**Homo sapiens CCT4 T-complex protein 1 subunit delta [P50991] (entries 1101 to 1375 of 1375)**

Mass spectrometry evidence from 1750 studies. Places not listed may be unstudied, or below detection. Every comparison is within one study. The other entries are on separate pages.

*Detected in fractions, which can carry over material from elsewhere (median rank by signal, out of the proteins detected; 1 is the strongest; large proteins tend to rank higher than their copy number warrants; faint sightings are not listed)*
* RT4 cells, amyloid fraction  #200 of 1300 (1 study)
* NCI-H2081 cells, culture medium  #220 of 1400 (1 study)
* cardiac progenitor cells, extracellular vesicles  #180 of 960 (2 studies, 100 to 250)
* Caco-2 cells, culture medium  #270 of 2100 (2 studies, 260 to 280)
* HT-29 cells, culture medium  #280 of 2200 (1 study)
* fibroblasts, nucleus (Homo sapiens with Murine respirovirus)  #480 of 6600 (1 study)
* HEK293T cells, extracellular vesicles  #290 of 2300 (4 studies, 140 to 310)
* HS-5 cells, culture medium  #260 of 1900 (1 study)
* vascular smooth muscle cells, extracellular matrix  #130 of 480 (1 study)
* KG-1a cells, SMA-resistant membranes  #310 of 2700 (1 study)
* kidney organoids, extracellular matrix  #360 of 3500 (1 study)
* RPMI 8226 cells, cell surface  #330 of 2900 (2 studies, 310 to 350)
* induced pluripotent stem cells, culture medium  #240 of 1600 (1 study)
* fibroblasts, nucleus  #500 of 6600 (1 study)
* NCCIT cells, membranes  #360 of 3400 (1 study)
* OMM2.5 cells, extracellular vesicles  #250 of 1600 (1 study)
* HL-60 cells, nucleus  #270 of 1900 (1 study)
* A549 cells, culture medium  #340 of 2900 (2 studies, 250 to 430)
* NBL-S cells, plasma membrane  #440 of 4800 (1 study)
* endometrial tumor, extracellular vesicles  #190 of 900 (1 study)
* glioblastoma cells, mitochondria-associated membranes  #560 of 7500 (1 study)
* KBM-7 cells, chromatin  #380 of 3200 (1 study)
* angular gyrus, sarkosyl-insoluble fraction  #570 of 7500 (1 study)
* MDA-MB-468 cells, culture medium  #330 of 2400 (1 study)
* HEK293 cells, nucleoplasm  #410 of 3700 (2 studies, 290 to 520)
* K562 cells, lysosomal insoluble fraction  #400 of 3600 (1 study)
* CD8+ T cells, extracellular vesicles  #160 of 580 (1 study)
* KOPN-8 cells, cell surface  #310 of 2100 (1 study)
* AC16 cells, extracellular vesicles  #300 of 2000 (1 study)
* NLF cells, plasma membrane  #450 of 4300 (1 study)
* IMR-5 cells, plasma membrane  #460 of 4500 (1 study)
* HUVEC, extracellular matrix deposit  #280 of 1700 (1 study)
* HCT116 cells, nucleus  #380 of 3100 (4 studies, 99 to 690)
* HEK293F cells, microsomes  #410 of 3500 (1 study)
* COLO 205 cells, culture medium  #330 of 2200 (1 study)
* activated naive B cells, cytoplasm  #160 of 560 (1 study)
* THP-1 macrophages, culture medium  #240 of 1200 (3 studies, 190 to 260)
* cerebral cortex, synaptosomes  #200 of 840 (1 study)
* breast adipose tissue, extracellular vesicles  #340 of 2300 (1 study)
* Jurkat cells, SMA-resistant membranes  #280 of 1500 (1 study)
* BV-173 cells, cell surface  #360 of 2500 (1 study)
* HCC4018 cells, culture medium  #280 of 1500 (1 study)
* A431 cells, culture medium  #240 of 1100 (1 study)
* AGS cells, extracellular vesicles (Homo sapiens with Helicobacter pylori)  #290 of 1600 (1 study)
* white matter, extracellular vesicles  #440 of 3500 (1 study)
* liver, microsomes  #460 of 3800 (1 study)
* ARH-77 cells, cell surface  #370 of 2500 (1 study)
* RPE1 cells, DNA-protein cross-links  #350 of 2200 (1 study)
* umbilical vein endothelial cells, mitochondria (Homo sapiens with Acinetobacter baumannii)  #380 of 2600 (1 study)
* ASC52telo cells, extracellular vesicles  #460 of 3700 (1 study)
* aorta, heparin cation exchange peak  #330 of 1900 (1 study)
* umbilical vein endothelial cells, mitochondria  #410 of 2900 (1 study)
* HCT116 cells, mitochondria  #400 of 2700 (1 study)
* trophectoderm stem cells, cell surface  #240 of 1000 (1 study)
* dental pulp stem cells, culture medium  #370 of 2300 (1 study)
* HEK293F cells, sucrose cushion pellet  #350 of 2000 (1 study)
* SH-SY5Y cells, mitochondria  #420 of 3000 (1 study)
* neutrophils, cytosol  #310 of 1500 (1 study)
* MIA PaCa-2 cells, cell surface  #290 of 1300 (1 study)
* U2OS cells, SDS-insoluble fraction  #250 of 1000 (1 study)
* Kelly cells, plasma membrane  #460 of 3400 (1 study)
* THP-1 cells, culture medium  #360 of 2000 (1 study)
* pancreatic stellate cells, cell surface  #340 of 1800 (1 study)
* H2228 cells, culture medium  #290 of 1300 (1 study)
* RS4;11 cells, cell surface  #420 of 2600 (1 study)
* fibroblasts, culture medium  #300 of 1300 (1 study)
* colorectal cancer organoids, culture medium  #500 of 3700 (1 study)
* platelets, secretome  #360 of 1900 (1 study)
* appendix, lysosome-enriched fraction  #380 of 2100 (1 study)
* keratinocytes, integrin adhesion complexes  #320 of 1500 (1 study)
* BxPC-3 cells, culture medium  #430 of 2600 (1 study)
* placental mesenchymal stromal cells, extracellular vesicles  #250 of 880 (1 study)
* ARPE-19 cells, early endosomes  #430 of 2600 (1 study)
* Man-13 embryonic stem cells, culture medium  #410 of 2300 (1 study)
* HEK293 cells, polysome fractions 11-20  #410 of 2300 (1 study)
* bronchial epithelial cells, mucus  #540 of 4000 (1 study)
* engineered vascular tissue, ECM-enriched extract (guanidine)  #770 of 7800 (1 study)
* seminal plasma, extracellular vesicles  #410 of 2200 (1 study)
* 1411H cells, culture medium  #280 of 990 (1 study)
* neuroblastoma tumoroids, culture medium  #310 of 1200 (1 study)
* nasal epithelial cells, mucus  #550 of 4000 (1 study)
* HBEC34-KT cells, culture medium  #620 of 5000 (1 study)
* BEAS-2B cells, nucleus  #530 of 3600 (1 study)
* HaCaT cells, culture medium  #300 of 1100 (1 study)
* keratinocytes, culture medium  #360 of 1600 (1 study)
* SUP-B15 cells, cell surface  #440 of 2300 (1 study)
* MM.1S cells, cell surface  #490 of 2900 (1 study)
* H1299 cells, nuclear inclusions  #520 of 3300 (1 study)
* myotubes, culture medium  #460 of 2500 (1 study)
* K562 cells, lysosomes  #560 of 3700 (1 study)
* cancer-associated myofibroblasts, culture medium  #300 of 1000 (1 study)
* SW480 cells, culture medium  #560 of 3700 (2 studies, 220 to 910)
* SK-N-BE(2)-C cells, plasma membrane  #650 of 4900 (1 study)
* middle frontal gyrus, membranes  #380 of 1700 (1 study)
* HEK293 cells, exported nanoparticle-condensate complexes  #470 of 2500 (1 study)
* MCF10A cells, extracellular vesicles  #430 of 2100 (1 study)
* LS1034 cells, culture medium  #720 of 5700 (1 study)
* fibroblasts, mitochondria-enriched membranes  #530 of 3100 (1 study)
* H1975 cells, culture medium  #330 of 1200 (1 study)
* BEL-1 cells, cell surface  #460 of 2300 (1 study)
* Caco-2 cells, membranes  #500 of 2600 (1 study)
* retina, lysis buffer extract  #640 of 4400 (1 study)
* skin, cellular extract  #370 of 1500 (1 study)
* SH-SY5Y cells, plasma membrane  #660 of 4600 (1 study)
* glomerulus, extracellular matrix-enriched fraction  #320 of 1100 (1 study)
* SH-SY5Y cells, cell surface  #470 of 2300 (1 study)
* EBV B lymphoblastoid cells, cell surface  #520 of 2700 (1 study)
* cerebral organoids, extracellular vesicles  #360 of 1300 (1 study)
* HEK293 cells, nucleus  #350 of 1200 (1 study)
* engineered vascular tissue, soluble extract  #910 of 8100 (1 study)
* mesenchymal stromal cells, extracellular vesicles  #470 of 2200 (1 study)
* REH cells, cell surface  #480 of 2300 (1 study)
* U2OS cells, mitochondria  #470 of 2100 (1 study)
* brain white matter, myelin  #700 of 4600 (1 study)
* induced pluripotent stem cells, mitochondria-enriched membranes  #600 of 3300 (1 study)
* retinal pigment epithelium, mitochondria-enriched fraction  #680 of 4100 (1 study)
* substantia nigra, neuromelanin granules  #440 of 1800 (1 study)
* TOM-1 cells, cell surface  #510 of 2300 (1 study)
* P493-6 cells, membranes  #560 of 2700 (1 study)
* lung adenocarcinoma cell lines, membranes  #500 of 2200 (1 study)
* aorta, whole extract  #480 of 2000 (1 study)
* kidney tubulointerstitium, extracellular matrix-enriched fraction  #420 of 1500 (1 study)
* SEM cells, cell surface  #530 of 2400 (1 study)
* breast cancer cell lines, culture medium  #420 of 1500 (1 study)
* aorta, anion exchange late peak  #450 of 1700 (1 study)
* SK-N-AS cells, plasma membrane  #730 of 4400 (1 study)
* HEK293F cells, nucleus  #790 of 5100 (1 study)
* BJ fibroblasts, protein aggregates  #430 of 1500 (1 study)
* neuroblastoma xenograft, plasma membrane  #730 of 4300 (1 study)
* frontal cortex, aggregate-depleted supernatant  #450 of 1500 (1 study)
* HepG2 cells, mitochondria  #470 of 1700 (1 study)
* lung, soluble fraction  #550 of 2300 (1 study)
* Jurkat cells, nucleus  #530 of 1900 (1 study)
* glomerulus, cellular fraction  #600 of 2300 (1 study)
* HEK293 cells, Sarkosyl-soluble fraction  #730 of 3300 (1 study)
* liver, low-speed pellet  #770 of 3600 (1 study)
* HEK293 cells, chromatin  #860 of 4500 (1 study)
* 3D bone model, culture medium  #610 of 2300 (1 study)
* brain, sarkosyl-insoluble fraction  #650 of 2500 (1 study)
* blood plasma, extracellular vesicles  #690 of 2700 (2 studies, 540 to 830)
* N/TERT keratinocytes, cell surface  #710 of 2800 (1 study)
* plasma cells, cell surface  #800 of 3500 (1 study)
* U2OS cells, microtubule-enriched residue  #720 of 2800 (1 study)
* HAP1 cells, mitochondria  #710 of 2700 (1 study)
* blood plasma, depleted of abundant proteins  #640 of 2200 (3 studies, 76 to 680)
* HEK293T cells, mitochondria  #730 of 2800 (2 studies, 620 to 840)
* K562 cells, mitochondria insoluble fraction  #730 of 2700 (1 study)
* foreskin fibroblasts, nucleus  #950 of 4500 (1 study)
* RPE1 cells, chromatin  #970 of 4600 (1 study)
* myoblasts, membranes  #800 of 3000 (1 study)

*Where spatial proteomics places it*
* cytoplasm  MRC-5 cells, fibroblasts, HCT116 cells
* cytosol  NCI-H1568 cells, NCI-H1975 cells, NCI-H2009 cells, NCI-H727 cells, HFFF2 cells, THP-1 cells, iNeurons

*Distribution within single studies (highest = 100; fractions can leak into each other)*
* fractions of HEK293 cells: plasma membrane 100, cytosol 66, whole 41, crude membranes 20
* liver sinusoidal endothelial cells 100, hepatic stellate cells 77, Kupffer cells 61, hepatocytes 34
* SIG-M5 cells 100, HEL92.1.7 cells 85, U-937 cells 82, MOLM-13 cells 81, down to MM1 cells 40
* MDA-MB-231 cells extracellular vesicles 100, MDA-MB-453 cells extracellular vesicles 55, ZR-75 cells extracellular vesicles 43, MCF7 cells extracellular vesicles 20
* fractions of trophectoderm stem cells: whole 100, extracellular vesicles 58, nanovesicles 6
* HCT116 cells 100, HEK293T cells 90, U2OS cells 74, RPE1 cells 51
* MIA PaCa-2 cells 100, PANC-1 cells 100, AsPC-1 cells 75, Panc 10.05 cells 70, down to SW1990 cells 55
* PANC-1 cells 100, PANC-1 and stellate cell co-culture 79, pancreatic stellate cells 20
* PANC-1 cells 100, PANC-1 and stellate cell co-culture 90, pancreatic stellate cells 39
* ES-2 cells 100, NIH:OVCAR-3 cells 76, IGROV1 cells 74, OVSAHO cells 73, down to A2780 cells 46
* fractions of neural stem cells: cytosol 100, whole 92, nucleus 48
* fractions of HEK293T cells: microsomes 100, whole 56, REEP5-positive ER membrane vesicles 36
* fractions of HEK293T cells: microsomes 100, SEC61b-positive ER membrane vesicles 85, whole 56
* fractions of aorta: heparin cation exchange peak 100, whole extract 45, anion exchange late peak 44

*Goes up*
* human 22Rv1 prostate cancer cells; PeS-9 (4 µM, 48 h) vs DMSO vehicle: 2.2-fold (n=3)
* primary B cells isolated from human peripheral blood and cultured; EBV infection (4 days) vs uninfected: 1.4-fold (n=3)
* human Calu-3 cells; SARS-CoV-2 infection (24 h) vs mock: 2-fold (n=3)
* human cerebral organoids derived from stem cells; day 120 vs day 0 of differentiation: 1.3-fold (n=4)
* extracellular vesicles isolated from the interstitium of human colon tissue; colon tumour vs non-tumour mucosa: 1.7-fold (n=10)
* human HEK293T cells; MG132 vs DMSO in cysteine-free medium: 2.2-fold (n=4)
* human HEK293T cells; MARCHF6 knockout vs non-targeting control: 1.4-fold (n=3)
* hepatic progenitor cells (day 9 of differentiation) derived from human embryonic stem cells; HNF4A DNA-binding domain deletion vs wild type, at day 9: 3.1-fold (n=4)
* hepatic progenitor cells (day 9 of differentiation) derived from human embryonic stem cells; HNF4A SUMO consensus motif mutant (K365R, D367A) vs wild type, at day 9: 2.7-fold (n=4)
* immature hepatocytes (day 16 of differentiation) derived from human embryonic stem cells; HNF4A DNA-binding domain deletion vs wild type, at day 16: 3-fold (n=4)
* infrarenal abdominal aorta tissue from human adults; aneurysm tissue without thrombus vs control aorta: 1.7-fold (n=5)
* small extracellular vesicles from the supernatant of human iPSC-derived astrocytes; JC polyomavirus infection (day 21) vs mock infection: 1.6-fold (n=4)
* small extracellular vesicles from the supernatant of human iPSC-derived astrocytes; JC polyomavirus infection (day 28) vs mock infection: 1.7-fold (n=4)
* human iPSC-derived cardiomyocytes; day 60 vs day 5 of maturation, cTnC D65A mutant: 2.2-fold (n=3)
* human K029A melanoma cells; chronic BRAF-inhibitor resistant vs parental, both DMSO-treated: 1.4-fold (n=3)
* lysosomes isolated by Lyso-IP from human K562 CRISPRi cells (total lysosomal extract); ATP6V1E1 knockdown vs non-targeting control: 1.7-fold (n=3)
* formalin-fixed paraffin-embedded kidney explant tissue from humans; diabetic kidney disease vs non-diseased kidney: 1.7-fold (n=5)
* airway cells laser-microdissected from human lung tissue sections; fibrotic honeycomb airways vs non-fibrotic control airways: 1.5-fold (n=6)
* laser-microdissected cells from formalin-fixed prostate tissue of a patient with signet ring cell carcinoma; signet ring carcinoma cells vs non-cancerous epithelial cells: 1.5-fold (n=3)
* human induced pluripotent stem cell-derived retinal pigment epithelium monolayers; 48 h after enzymatic dissociation vs undissociated monolayer: 1.4-fold (n=3)
* skin biopsies of human volunteers and psoriasis patients; psoriatic lesional skin vs healthy skin: 1.8-fold (n=5)
* skin biopsies of human volunteers and psoriasis patients; lesional vs normally looking skin of psoriasis patients: 1.5-fold (n=5)
* chromatin fraction of human U2OS cells; H2O2 (60 min) vs untreated: 2.4-fold (n=4)

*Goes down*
* primary human brain astrocytes cultured from healthy cortical tissue; HIV-1 and SARS-CoV-2 co-infection vs mock: 1.3-fold (n=3)
* human bone marrow reticulocytes vs human circulating reticulocytes isolated from peripheral blood; bone marrow (immature) reticulocytes vs circulating reticulocytes: 1.6-fold (n=4)
* conditioned basal media from primary human coronary artery smooth muscle cells; L37AY40A mutant anastellin (30 µM, 24 h) vs untreated: 4.8-fold (n=3)
* cultured human cells; STM METTL3 inhibitor vs DMSO: 1.4-fold (n=4)
* human neocortex-derived neuroepithelial stem cell cultures; 120 days of differentiation vs undifferentiated stem cells: 1.6-fold (n=2)
* conditioned medium of human DiFi colorectal cancer cells; 3D bioreactor vs 2D plate culture, supermeres: 3.9-fold (n=3)
* embryoid bodies differentiated from human HS980 embryonic stem cells vs human HS980 embryonic stem cells; embryoid body differentiation vs undifferentiated stem cells: 1.3-fold (n=3)
* human HEK293 cells; MRPS27 knockout vs wild type: 1.6-fold (n=4)
* human HEK293T cells; cPDS vs untreated: 1.5-fold (n=5)
* CD34-positive hematopoietic stem cells from mobilized peripheral blood of healthy donors, expanded in vitro; 14 days on 2D polystyrene vs day 0: 1.6-fold (n=4)
* human induced pluripotent stem cells undergoing hepatogenic differentiation; day 12 of hepatogenic differentiation vs day 0 undifferentiated: 2.2-fold (n=4)
* human induced pluripotent stem cells undergoing hepatogenic differentiation; day 12 of HC3X differentiation vs day 0 undifferentiated: 2.2-fold (n=4)
* human induced pluripotent stem cells undergoing hepatogenic differentiation; day 20 of HC3X differentiation vs day 0 undifferentiated: 2.4-fold (n=4)
* induced hepatocytes differentiated from human iPSCs in culture vs human induced pluripotent stem cells; induced hepatocytes vs iPSCs, both control: 2.2-fold (n=5)
* H9 human embryonic stem cells differentiating into induced neurons by NGN2 induction; day 4 vs day 0 of neuronal differentiation: 1.4-fold (n=2)
* H9 human embryonic stem cells differentiating into induced neurons by NGN2 induction; day 6 vs day 0 of neuronal differentiation: 1.4-fold (n=2)
* H9 human embryonic stem cells differentiating into induced neurons by NGN2 induction; day 8 vs day 0 of neuronal differentiation: 1.3-fold (n=2)
* H9 human embryonic stem cells differentiating into induced neurons by NGN2 induction; day 12 vs day 0 of neuronal differentiation: 1.3-fold (n=2)
* human induced pluripotent stem cells differentiated into keratinocytes in culture; day 17 of differentiation vs day 0: 1.6-fold (n=5)
* human Ff-I01 iPSCs differentiated into hepatocyte-like cells in 2D culture; day 7 of differentiation vs day 0 iPSCs: 1.9-fold (n=3)
* human Ff-I01 iPSCs differentiated into hepatocyte-like cells in 2D culture; day 9 of differentiation vs day 0 iPSCs: 1.8-fold (n=3)
* human Ff-I01 iPSCs differentiated into hepatocyte-like cells in 2D culture; day 11 of differentiation vs day 0 iPSCs: 2.3-fold (n=3)
* human Ff-I01 iPSCs differentiated into hepatocyte-like cells in 2D culture; day 13 of differentiation vs day 0 iPSCs: 3-fold (n=3); this study has 2 more such comparisons
* immortalized human KM155C25 skeletal muscle satellite cells; differentiation day 3 (72 h) vs proliferating myoblasts (day -1): 1.3-fold (n=3)
* immortalized human KM155C25 skeletal muscle satellite cells; differentiation day 4 (96 h) vs proliferating myoblasts (day -1): 1.4-fold (n=3)
* human MCF7 breast cancer cells; fulvestrant (15 days) vs untreated: 2.5-fold (n=3)
* human MDA-MB-231 breast cancer cells; palbociclib (7 days) vs DMSO, in serum-containing medium: 1.4-fold (n=2)
* human PaTu-8902 pancreatic cancer cells; 500 nM brequinar (7 days) vs DMSO: 1.5-fold (n=3)
* human PaTu-8902 pancreatic cancer cells; 5 uM brequinar (7 days) vs DMSO: 1.5-fold (n=3)
* human erythrocytes isolated from peripheral blood vs human circulating reticulocytes isolated from peripheral blood; erythrocytes vs circulating reticulocytes: 1.7-fold (n=4)
* human ReNcell neural stem cells differentiated into neurons; day 3 vs day 0 of neuronal induction, 2D culture: 1.5-fold (n=2)
* human ReNcell neural stem cells differentiated into neurons; day 8 vs day 0 of neuronal induction, 2D culture: 1.6-fold (n=2)
* human ReNcell neural stem cells differentiated into neurons; day 18 vs day 0 of neuronal induction, 2D culture: 1.8-fold (n=2)
* human SH-SY5Y neuroblastoma cells; differentiated vs undifferentiated, wild type: 1.5-fold (n=3)
* human SW620 colorectal cancer cells; oxaliplatin vs untreated, both with scramble siRNA: 1.6-fold (n=3)
* human U251 glioblastoma cells under continuous temozolomide treatment; temozolomide for 6 days vs untreated: 1.7-fold (n=5)
* human WaGa Merkel cell carcinoma cells; TA shRNA knockdown vs wild type (10 days): 1.6-fold (n=3)

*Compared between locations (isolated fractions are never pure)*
* Homo sapiens; embryonal carcinoma cells vs foreskin fibroblasts: 1.6-fold higher (n=3)
* guanidine-HCl extracts of thoracic aortic aneurysm tissue from patients; heparin cation exchange peak vs protein extract: 2.1-fold higher (n=4)
* Homo sapiens ascites; EV-rich SEC fraction vs bulk protein SEC fraction: 6.8-fold higher (n=12)
* extracellular vesicles isolated by density gradient from postmortem brain tissue of individuals with Alzheimer's disease; density fraction 4 (endo-lysosomal-enriched EVs) vs fraction 1 (plasma membrane-enriched EVs): 1.7-fold higher (n=8)
* Homo sapiens cardiac progenitor cells extracellular vesicles; P1 subpopulation vs unfractionated bulk sEVs: 1.6-fold lower (n=4)
* Homo sapiens CD4+ T cells; nucleus vs cytosol, resting cells: 3.5-fold lower (n=3)
* Homo sapiens CD4+ T cells; membrane/organelle fraction vs cytosol, resting cells: 2.4-fold lower (n=3)
* Homo sapiens cultured cells; nucleus vs cytoplasm in mock-infected cells: 3.8-fold lower (n=4)
* conditioned medium of human DiFi colorectal cancer cells; exomeres vs extracellular vesicle pellet, 3D culture: 2.9-fold lower (n=3)
* conditioned medium of human DiFi colorectal cancer cells; supermeres vs extracellular vesicle pellet, 3D culture: 7-fold lower (n=3)
* Homo sapiens; embryonic stem cells vs foreskin fibroblasts: 1.6-fold higher (n=3)
* Homo sapiens foreskin fibroblasts; nuclear vs cytoplasmic fraction, mock-infected: 4-fold lower (n=3)
* Homo sapiens; tumor cell regions vs cancer-associated fibroblast regions: 1.6-fold higher (n=3)
* Homo sapiens HEK293F cells; nuclear fraction vs cytoplasmic fraction: 7-fold lower (n=4)
* human HEK293T cells expressing cleavable epitope-tagged REEP5; microsomes vs cell lysate: 1.6-fold higher (n=3)
* human HEK293T cells expressing cleavable epitope-tagged SEC61b; microsomes vs cell lysate: 1.7-fold higher (n=3)
* Homo sapiens; hepatic stellate cells vs hepatocytes: 2.3-fold higher (n=3)
* Homo sapiens; liver sinusoidal endothelial cells vs hepatocytes: 2.9-fold higher (n=3)
* Homo sapiens; MCF-7 vs HEK293 cells: 2-fold lower (n=3)
* Homo sapiens extracellular vesicles; MDA-MB-231 exosomes vs MCF7 exosomes: 4.8-fold higher (n=4)
* extracellular vesicles from human MDA-MB-231 breast cancer cells; MoVes vs small EVs: 1.6-fold lower (n=3)
* Homo sapiens extracellular vesicles; MDA-MB-453 exosomes vs MCF7 exosomes: 2.7-fold higher (n=4)
* human neural stem cells; nucleus vs whole cell input: 1.9-fold lower (n=4)
* human neural stem cells; nucleus vs cytosol: 2.1-fold lower (n=4)
* Homo sapiens; hSYN1::dTomato+ neurons vs SOX2::EGFP+ progenitors at day 40: 1.4-fold higher (n=3)
* Homo sapiens; hSYN1::dTomato+ neurons vs SOX2::EGFP+ progenitors at day 60: 1.3-fold higher (n=3)
* Homo sapiens; red blood cells vs dermal interstitial fluid: quantified only in red blood cells (n=5)
* Homo sapiens; RKO cells vs iPSCs: 1.4-fold lower (n=3)
* Homo sapiens; tumor cell compartment vs stroma compartment, primary tumor: 2.2-fold higher (n=12)
* human SW480 colorectal cancer cells; small extracellular vesicles vs cell lysate: 2.5-fold lower (n=3)
* human SW480 colorectal cancer cells; large extracellular vesicles vs cell lysate: 2.4-fold lower (n=3)
* human SW620 colorectal cancer cells; small extracellular vesicles vs cell lysate: 2.8-fold lower (n=3)
* human SW620 colorectal cancer cells; large extracellular vesicles vs cell lysate: 1.8-fold lower (n=3)
* Homo sapiens trophectoderm stem cells; extruded nanovesicles vs whole cell lysate: 20-fold lower (n=5)
* Homo sapiens trophectoderm stem cells; extracellular vesicles vs whole cell lysate: 1.7-fold lower (n=6)

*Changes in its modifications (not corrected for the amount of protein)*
* K126 ubiquitination (diGly remnant on lysine) (P50991): human SH-SY5Y cells; CCNF knockout vs wild type: 2.3-fold lower (n=4)
* K338 acetylation (P50991): human HAP1 cells; HDAC3 knockout with catalytically inactive HDAC3 vs wild type: 1.4-fold lower (n=3)
* K489 acetylation (P50991): human HAP1 cells; HDAC3 knockout with catalytically inactive HDAC3 vs wild type: 1.7-fold lower (n=3)
* K65 ubiquitination (diGly remnant on lysine) (P50991): human SH-SY5Y cells; CCNF knockout vs wild type: 2-fold lower (n=4)
* S202 phosphorylation (P50991): human BT-474 cells; 10% serum (10 min) vs untreated: 25-fold higher (n=4)
* S202 phosphorylation (P50991): human PANC-1 pancreatic carcinoma cells; vvDD-IL2 vaccinia virus infection vs mock: 1.5-fold lower (n=4)
* S381 phosphorylation (P50991): human NCI-H358 lung cancer cells; MRTX1257 (72 h) vs DMSO: 2-fold lower (n=4)
* S381 phosphorylation (P50991): human OVCAR5 ovarian cancer cells; cisplatin for 24 h vs untreated, V5 control cells: 2.3-fold lower (n=4)
* S381 phosphorylation (P50991): human OVCAR5 ovarian cancer cells; cisplatin for 24 h vs untreated, V5-CT45 cells: 2-fold lower (n=4)
* S381 phosphorylation (P50991): human PANC-1 pancreatic carcinoma cells; vvDD-IL2 vaccinia virus infection vs mock: 2.2-fold lower (n=4)
* S381 phosphorylation (P50991): human RPE-1 retinal pigment epithelial cells; kinase-dead DYRK1A(K188R)-SFB vs wild-type DYRK1A-SFB overexpression: 1.3-fold higher (n=4)
* S381 phosphorylation (P50991): human SW837 colorectal cancer cells; MRTX1257 (72 h) vs DMSO: 1.6-fold lower (n=4)
* S448 phosphorylation (P50991): human BL-2 Burkitt lymphoma cells; 30 min anti-IgM stimulation vs unstimulated, both with DMSO solvent: 1.5-fold lower (n=2)
* S9 phosphorylation (P50991): human PANC-1 pancreatic carcinoma cells; vvDD-IL2 vaccinia virus infection vs mock: 4.8-fold higher (n=4)